Nudt14 – Uridine diphosphate glucose pyrophosphatase NUDT14, Mus musculus

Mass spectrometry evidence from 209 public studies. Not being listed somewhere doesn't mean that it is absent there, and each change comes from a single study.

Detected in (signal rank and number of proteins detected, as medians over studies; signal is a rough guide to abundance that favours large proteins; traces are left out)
* cardiac outflow tract [rank 480 of 6200 (1 study)]
* MIN6 cells [rank 1200 of 8300 (1 study)]
* late 2-cell embryo [rank 1100 of 5200 (2 studies, 870 to 1400)]
* MII oocytes [rank 1200 of 5200 (2 studies, 1000 to 1400)]
* late 1-cell embryo [rank 1300 of 5200 (2 studies, 1100 to 1400)]
* lens fiber cells [rank 1000 of 2300 (1 study)]
* ovary [rank 2100 of 7900 (1 study)]
* cancer-associated fibroblasts [rank 1800 of 5500 (1 study)]
* oocytes and preimplantation embryos [rank 1400 of 2600 (1 study)]
* oocytes [rank 1700 of 3600 (4 studies, 1400 to 3500)]
* morula [rank 1800 of 4300 (2 studies, 1500 to 2100)]
* prostate [rank 1500 of 3100 (2 studies, 1400 to 1700)]
* alveolar type 2 cells [rank 1700 of 3700 (1 study)]
* retina [rank 2300 of 6100 (5 studies, 2100 to 3100)]
* cultured microglia [rank 2500 of 7000 (1 study)]
* urine [rank 1300 of 2000 (1 study)]
* thymus [rank 2600 of 7900 (2 studies, 2400 to 2900)]
* microglia [rank 2500 of 6700 (6 studies, 1700 to 3400)]
* kidney [rank 2400 of 6300 (14 studies, middle half 2000 to 2900)]
* Paneth cells [rank 2100 of 4600 (1 study)]
* primary myoblasts [rank 2400 of 6000 (1 study)]
* leukemia stem cells [rank 2500 of 6100 (2 studies, 2400 to 2500)]
* large intestine [rank 2700 of 7300 (1 study)]
* lung [rank 2900 of 8200 (6 studies, 1300 to 4800)]
* BV-2 cells [rank 2700 of 7100 (2 studies, 1800 to 3600)]
* Paneth cells (Mus musculus with Salmonella enterica) [rank 2200 of 4600 (1 study)]
* full-grown oocytes [rank 1900 of 3400 (1 study)]
* blastocyst [rank 2400 of 5200 (2 studies, 2000 to 2700)]
* lung tumor [rank 2500 of 5500 (1 study)]
* cortical thymic epithelial cells [rank 1800 of 2900 (1 study)]
* brain endothelial cells [rank 2500 of 5500 (3 studies, 2300 to 2900)]
* mast cells [rank 2800 of 6600 (1 study)]
* 1-cell embryo [rank 1700 of 2500 (1 study)]
* bEnd.3 cells [rank 2500 of 5300 (2 studies, 1900 to 3200)]
* small cell lung cancer cells [rank 2600 of 5700 (1 study)]
* subcutaneous adipose tissue [rank 2800 of 6200 (2 studies, 2200 to 3300)]
* colon [rank 3200 of 8200 (4 studies, 2400 to 4800)]
* paw skin [rank 3000 of 6900 (2 studies, 2700 to 3300)]
* spleen [rank 3200 of 8100 (5 studies, 3000 to 5400)]
* stomach [rank 3200 of 7700 (3 studies, 1500 to 3400)]
* muscle stem cells [rank 3100 of 6900 (1 study)]
* pancreatic islets [rank 3400 of 8400 (3 studies, 2900 to 4300)]
* visceral adipose tissue [rank 3000 of 6300 (2 studies, 2500 to 3400)]
* MH22a cells [rank 3000 of 6300 (1 study)]
* Hepa 1-6 cells [rank 3000 of 6100 (2 studies, 2300 to 3600)]
* liver [rank 2900 of 5700 (43 studies, middle half 2300 to 3400)]
* soleus muscle [rank 2700 of 4900 (4 studies, 2300 to 3500)]
* C2C12 myotubes [rank 2300 of 3600 (1 study)]
* pancreatic epithelial cells [rank 2800 of 5400 (1 study)]
* CD4+ T cells [rank 3300 of 7100 (5 studies, 2500 to 4000)]
* skeletal muscle [rank 3200 of 6500 (3 studies, 2400 to 4400)]
* intestine [rank 3500 of 7800 (2 studies, 2900 to 4100)]
* intestinal epithelial cells [rank 3400 of 7300 (1 study)]
* lung adenocarcinoma cells [rank 3000 of 5500 (1 study)]
* jejunum [rank 3500 of 7600 (2 studies, 3400 to 3600)]
* AML cells [rank 3000 of 5600 (1 study)]
* gonadal adipose tissue [rank 3200 of 6400 (1 study)]
* LM3 cells [rank 3100 of 5800 (1 study)]
* subcutaneous white adipose tissue [rank 3400 of 7100 (2 studies, 3000 to 3800)]
* kidney tubules [rank 3300 of 6600 (1 study)]
* distal colon [rank 3200 of 6000 (1 study)]
* BMA3.1A7 cells [rank 3100 of 5500 (1 study)]
* pancreatic cancer cells [rank 3500 of 7100 (1 study)]
* spinal cord [rank 3000 of 5400 (2 studies, 2100 to 4000)]
* spinal cord macrophages [rank 3800 of 8400 (1 study)]
* naive CD4+ T cells [rank 2700 of 4200 (2 studies, 2400 to 3000)]
* pancreas [rank 3600 of 7400 (2 studies, 3300 to 4000)]
* sciatic nerve [rank 3500 of 7000 (3 studies, 2600 to 4300)]
* proximal colon [rank 3300 of 5900 (1 study)]
* immortalized bone marrow-derived macrophages [rank 3100 of 5100 (1 study)]
* bone marrow [rank 3500 of 6200 (1 study)]
* spermatogonia [rank 3400 of 5900 (2 studies, 2700 to 4200)]
* glomeruli [rank 4400 of 9700 (1 study)]
* splenic red pulp macrophages [rank 3600 of 6400 (1 study)]
* IMG microglial cells [rank 3900 of 7700 (2 studies, 3900 to 4000)]
* small intestine [rank 3700 of 6900 (1 study)]
* γδT17 cells [rank 3500 of 6100 (1 study)]
* cecum [rank 2900 of 4200 (1 study)]
* bone marrow inflammatory monocytes [rank 3700 of 6700 (1 study)]
* neuroblastoma tumor [rank 4200 of 8200 (2 studies, 2800 to 5600)]
* sperm [rank 3100 of 4600 (2 studies, 2800 to 3400)]
* skin fibroblasts [rank 3400 of 5400 (1 study)]
* thoracic aorta [rank 4100 of 7900 (1 study)]
* kidney glomerulus [rank 4300 of 8800 (1 study)]
* T cells [rank 3800 of 6800 (2 studies, 3000 to 4700)]
* brown adipose tissue [rank 3600 of 6100 (3 studies, 2800 to 4100)]
* adipose tissue [rank 3800 of 6500 (1 study)]
* heart [rank 3600 of 5700 (4 studies, 2200 to 4700)]
* embryonic fibroblasts [rank 4000 of 6900 (5 studies, 2500 to 5400)]
* small intestine epithelium [rank 3300 of 4900 (1 study)]
* hippocampus [rank 3900 of 6800 (3 studies, 3200 to 4800)]
* dorsal root ganglion [rank 4500 of 8800 (2 studies)]
* CD8+ T cells [rank 4000 of 7100 (5 studies, 3000 to 4900)]
* marginal zone B cells [rank 3400 of 4900 (1 study)]
* splenic marginal zone B cells [rank 3400 of 4900 (1 study)]
* bone marrow-derived macrophages [rank 3900 of 6400 (4 studies, 3100 to 4400)]
* testis [rank 4500 of 8600 (3 studies, 1800 to 4800)]
* posterior presomitic mesoderm [rank 4200 of 7400 (1 study)]
* spermatocytes [rank 4100 of 7000 (1 study)]
* iKras PDAC cells [rank 3500 of 5100 (1 study)]
* embryonic stem cells [rank 4300 of 7200 (4 studies, 3400 to 4400)]
* CGR8 cells [rank 3900 of 6000 (1 study)]
* anterior presomitic mesoderm [rank 4400 of 7500 (1 study)]
* forebrain [rank 4500 of 7600 (1 study)]
* gastruloids [rank 3800 of 5500 (1 study)]
* Th2 cells [rank 4300 of 7100 (1 study)]
* cerebral cortex [rank 4300 of 6800 (1 study)]
* RAW264.7 cells [rank 4100 of 6200 (1 study)]
* hepatoma cells [rank 4900 of 8600 (1 study)]
* podocytes [rank 4600 of 7400 (1 study)]
* ileum [rank 4200 of 6100 (1 study)]
* cortex [rank 4400 of 6700 (1 study)]
* somites [rank 4800 of 7500 (1 study)]
* MutuDC cells [rank 4500 of 6400 (1 study)]
* brain [rank 4900 of 7700 (6 studies, 4400 to 6900)]
* gonadal white adipocytes [rank 5000 of 7600 (1 study)]
* primary neurons [rank 5800 of 9200 (1 study)]
* thalamus [rank 5900 of 8800 (1 study)]

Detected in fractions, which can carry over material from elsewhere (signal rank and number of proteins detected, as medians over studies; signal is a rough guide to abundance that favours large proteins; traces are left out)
* dental epithelium, nucleus [rank 520 of 2000 (1 study)]
* liver, membranes [rank 950 of 3500 (1 study)]
* brain microvessels, microvascular fragments [rank 2000 of 9100 (1 study)]

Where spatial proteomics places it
* cytoplasm [liver]

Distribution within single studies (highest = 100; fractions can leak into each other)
* 4-cell embryo 100, 8-cell embryo 89, late 2-cell embryo 84, MII oocytes 82, down to blastocyst 38
* microglia 100, BV-2 cells 82, cultured microglia 49
* kidney 100, liver 73, brain 47
* heart 100, kidney 84, large intestine 83, liver 80, down to brain 44

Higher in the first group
* single pre-implantation mouse embryos | mTOR inhibitor (5 days) vs normal E4.5 | 1.8x (n=4)
* mouse embryonic stem cells (E14TG2a) differentiated towards epiblast-like cells | 72 h of epiblast-like cell induction vs untreated | 3.1x (n=4)
* hearts of adult C57BL/6J mice | Alpk3 W1538X mutant (control AAV9) vs wild type | 1.8x (n=5)
* mini-gut organoids grown from mouse Lgr5+ intestinal stem cells in Matrigel | differentiated enterocyte-like state (Wnt inhibition with IWP-2) vs crypt-like state (Wnt stimulation with CHIR99021) | 1.8x (n=3)
* mini-gut organoids grown in Matrigel from mouse Lgr5+ intestinal stem cells | differentiated (Wnt inhibition, IWP-2) vs crypt-like (Wnt stimulation, CHIR99021) | 1.5x (n=3)
* quiescent primary lung fibroblasts from mice, grown to confluence in culture | 32 °C vs 37 °C, both in 350 mOsm/l medium | 1.4x (n=2)
* oocytes isolated from mouse ovaries | postnatal day 5 vs day 2 | 1.8x (n=6)
* back skin of adult mice | zileuton vs vehicle gel, both with imiquimod | 1.5x (n=6)
* spleen of C57BL/6J mice | 4 weeks vs 1 week of age | 1.8x (n=10)

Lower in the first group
* primary B cells from mouse lymph nodes | activated vs naive | 1.7x (n=3)
* CD19+ B cells sorted from lymph nodes of adult C57BL/6 mice | LPS and IL-4 (24 h) vs naive | 1.9x (n=3)
* B cells purified from lymph nodes of adult C57BL/6 mice | anti-CD40 + IL-4 (40 h) vs naive | 1.6x (n=3)
* B cells purified from lymph nodes of adult C57BL/6 mice | anti-IgM + anti-CD40 + IL-4 (40 h) vs naive | 1.7x (n=3)
* B cells purified from lymph nodes of adult C57BL/6 mice | anti-IgM + IL-4 (40 h) vs naive | 1.7x (n=3)
* blastocysts from C57BL/6J female x PWK/PhJ male mice, cultured in vitro from 8-cell embryos vs full-grown oocytes of C57BL/6J female mice | blastocyst vs full-grown oocyte | quantified only in Full-grown oocyte (n=2)
* membrane fraction of bone marrow cells from INR leukemic mice co-cultured with bone marrow endothelial cells | Compound 27 Elovl1 inhibitor (7 days) vs vehicle | 1.5x (n=3)
* primary CD4+ T cells from mice transduced with an empty vector | CD3/CD28 activation for 24 h vs non-stimulated, empty vector | 1.6x (n=4)
* primary CD4+ T cells from mice transduced with an empty vector | CD3/CD28 activation for 48 h vs non-stimulated, empty vector | 2.4x (n=4)
* CD8+ T cells from wild-type mice | CD3/CD28 stimulation for 48 h vs not stimulated, Foxk1 knockout | 2.9x (n=4)
* mouse embryonic fibroblasts and early iPSC colonies during reprogramming with Yamanaka factors | CYLD-deficient vs wild-type, day 3 of reprogramming | 1.8x (n=3)
* mouse embryonic fibroblasts and early iPSC colonies during reprogramming with Yamanaka factors | CYLD-deficient vs wild-type, day 4 of reprogramming | 2.4x (n=3)
* immortalized adult-derived mouse microglial (IMG) cells | LPS (24 h) vs untreated, in Kdm5b knockout cells | 1.7x (n=3)
* immortalized mouse macrophages (wild type) | LPS (6 h) vs untreated | 2.9x (n=3)
* immortalized mouse macrophages (wild type) | LPS (24 h) vs untreated | 2.8x (n=3)
* liver of male C57BL/6J mice | cold (5 °C) vs thermoneutral (30 °C), 3 weeks | 1.6x (n=8)
* mouse MH22a hepatoma cells | tirapazamine-resistant subline (kept in 5 µM tirapazamine) vs parental line | 1.4x (n=3)
* sorted male germ cells from mouse testis | round spermatids vs late diplotene spermatocytes | 3.8x (n=3)
* sorted male germ cells from mouse testis | zygotene vs leptotene spermatocytes | 3.8x (n=3)

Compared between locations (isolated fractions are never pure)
* Mus musculus | isolated brain endothelial cells vs full brain tissue | 3.2x higher (n=4)
* Mus musculus | kidney vs brain | 2.1x higher (n=2)
* Mus musculus | pDC vs cDC2 | 1.9x higher (n=4)